== RPS23 (Small ribosomal subunit protein uS12), Equus caballus ==

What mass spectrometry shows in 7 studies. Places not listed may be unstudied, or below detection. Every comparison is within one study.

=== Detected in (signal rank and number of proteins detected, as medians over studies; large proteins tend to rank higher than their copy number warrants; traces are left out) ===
  articular cartilage	rank 370 of 3000 (1 study)
  dental pulp	rank 500 of 880 (1 study)
  superficial digital flexor tendon	rank 1300 of 4600 (1 study)
  common digital extensor tendon	rank 1200 of 3800 (1 study)
  deep digital flexor tendon	rank 1300 of 3900 (1 study)
  left ventricle	rank 1300 of 3600 (2 studies)
  right atrium	rank 1400 of 3900 (2 studies)
  right ventricle	rank 1600 of 4600 (1 study)
  left atrium	rank 1500 of 3800 (2 studies)
  endometrium	rank 1200 of 2000 (1 study)
  myofibroblasts	rank 2200 of 3200 (1 study)